**Spinal cord fatty acid composition in female mice fed a ketogenic versus a low-fat diet**

Adult female C57BL/6J mice ate either a ketogenic diet or a low-fat diet for 7 weeks. A ketogenic diet is very high in fat and very low in carbohydrate, which shifts the body toward fat oxidation and ketone body production. Spinal cord tissue was profiled with a targeted LC-MS/MS fatty acid panel, with each fatty acid given as a percentage of the measured total. The project concerns myelin repair after spinal cord injury, but whether these animals were injured is not stated.

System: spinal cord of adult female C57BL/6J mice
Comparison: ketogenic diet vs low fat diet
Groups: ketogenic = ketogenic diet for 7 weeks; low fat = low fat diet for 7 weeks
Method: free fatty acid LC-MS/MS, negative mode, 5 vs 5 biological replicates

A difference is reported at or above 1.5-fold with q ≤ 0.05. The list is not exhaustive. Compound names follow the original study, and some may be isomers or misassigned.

Of 9 compounds compared, 1 was higher and none lower in “ketogenic” than in “low fat”.

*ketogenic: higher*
Metabolite	Factor	Same direction in
Linoleic acid	1.7×	5/5

Linoleic acid, an essential omega-6 fatty acid that comes from the diet, was higher. This likely reflects the fat source of the ketogenic chow. Values are proportions of the panel, so they describe composition, not absolute tissue content.